Gallus gallus SLC16A1 – Monocarboxylate transporter 1

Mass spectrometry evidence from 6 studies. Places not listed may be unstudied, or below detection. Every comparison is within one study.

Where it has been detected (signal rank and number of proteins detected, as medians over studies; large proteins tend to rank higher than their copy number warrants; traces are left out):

- midbrain [#160 of 5800 (1 study)]
- liver [#220 of 1200 (1 study)]
- DT40 cells [#780 of 6100 (1 study)]
- chondrogenic micromass culture [#1600 of 5900 (1 study)]
- skeletal muscle [#670 of 1000 (1 study)]
- bursa of Fabricius (Gallus gallus with Reticuloendotheliosis virus) [#1800 of 5600 (1 study)]

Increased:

- day 15 vs day 1 of chondrogenic culture — chondrogenic micromass cultures from chicken embryonic limb bud chondroprogenitor cells — 2.9x (n=3)
- day 6 vs day 1 of chondrogenic culture — chondrogenic micromass cultures from chicken embryonic limb bud chondroprogenitor cells — 1.7x (n=3)

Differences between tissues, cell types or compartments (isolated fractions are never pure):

- migrasomes (collagen) vs cell body — Gallus gallus embryo cells — 3.8x higher (n=3)